Polar metabolites in human lymphoblastoid cell lines from typically developing males (HILIC LC-MS, positive mode)

Lymphoblastoid cell lines are B lymphocytes immortalized with Epstein-Barr virus. These lines come from typically developing males and serve as controls in a study of fragile X syndrome, which is caused by loss of the FMRP protein and is linked to altered glutamine metabolism. The cells were grown in RPMI 1640 with fetal bovine serum and extra glutamine, then extracted with cold 80% methanol.

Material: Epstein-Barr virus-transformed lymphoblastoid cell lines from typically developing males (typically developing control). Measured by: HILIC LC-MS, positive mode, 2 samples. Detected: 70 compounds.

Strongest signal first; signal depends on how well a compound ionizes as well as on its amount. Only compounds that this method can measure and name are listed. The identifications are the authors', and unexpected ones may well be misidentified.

Proline; Phosphocholine; Glutamine; Betaine or Valine; Creatine; trans-4-Hydroxyproline; Carnitine; Creatinine; Pantothenic acid; Isoleucine; CAR 2:0; Glutathione; Taurine; Leucine; Nicotinamide; 3-Dehydroxycarnitine; Asparagine; 3-Aminoisobutanoic acid; D-Alanine; Sarcosine or beta-Alanine or Alanine; Phenylalanine; Methionine; Threonine; Guanidoacetic acid; NAD+; Phosphoethanolamine.
Hypotaurine; Tyrosine; Choline; Glutathione disulfide; N-Methylalanine; Tryptophan; Cytosine; 4-Guanidinobutanoic acid; Carnosine; Pyridoxal; Citrulline; Serine; Acetylcholine; 3-Methylhistidine; Hypoxanthine; S-Adenosylmethionine; 5-Aminopentanoic acid; Glycine; Adenine; 4-Acetamidobutanoic acid; 2-Aminoadipic acid; Argininosuccinic acid; 5'-Methylthioadenosine; Mannosamine; Glucosamine; Biotin.
Trigonelline; Inosine; NADP+; S-Adenosylhomocysteine; Anserine; Thiamine; N-Acetylneuraminic acid; CDP-choline; Cystathionine; N-Acetylgalactosamine; O-Succinylhomoserine; Dihydrouracil; Ophthalmic acid; Kynurenine; N-Acetylasparagine; Coenzyme A; Acetyl-CoA; CAR 16:0.

Free amino acids lead the list, with proline and glutamine near the top. Glutamine was added to the culture medium. Phosphocholine, the first intermediate in phosphatidylcholine synthesis, and creatine are also prominent. Some names stand for signals that could not be told apart from isomers, such as betaine and valine, so they should not be read as distinct compounds.